**Xenopus tropicalis sptan1, Spectrin, alpha, non-erythrocytic 1**

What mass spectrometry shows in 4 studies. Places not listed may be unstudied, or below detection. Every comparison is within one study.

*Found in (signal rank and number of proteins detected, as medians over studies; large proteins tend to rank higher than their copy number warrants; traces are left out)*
- toe tip with claw [no. 27 of 2100 (1 study)]
- toe tip [no. 34 of 2300 (1 study)]
- back skin [no. 62 of 2100 (1 study)]
- stratum corneum [no. 26 of 290 (1 study)]
- embryo [no. 160 of 1900 (1 study)]

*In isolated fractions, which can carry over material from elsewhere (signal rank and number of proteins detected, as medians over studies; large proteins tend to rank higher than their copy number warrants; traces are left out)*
- skin, stratum corneum [no. 19 of 1200 (1 study)]

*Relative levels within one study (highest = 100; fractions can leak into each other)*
- toe tip with claw 100, toe tip 57, back skin 37

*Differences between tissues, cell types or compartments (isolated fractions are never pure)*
- clawed inner toe tips vs back skin, in Xenopus tropicalis: 2.6× higher (n=3)